Splicing factor U2af small subunit B (U2AF35B), Oryza sativa

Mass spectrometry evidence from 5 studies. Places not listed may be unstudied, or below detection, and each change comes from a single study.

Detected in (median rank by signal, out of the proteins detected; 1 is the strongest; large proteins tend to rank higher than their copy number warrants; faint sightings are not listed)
  shoot	no. 1600 of 4300 (1 study)
  shoot (Oryza sativa with Rhizoctonia solani)	no. 1600 of 4300 (1 study)
  leaf	no. 2400 of 6800 (4 studies, 1700 to 3900)
  seed	no. 4100 of 6000 (1 study)

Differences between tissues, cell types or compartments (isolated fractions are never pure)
  Oryza sativa; seed vs leaf: 2.2× lower (n=3)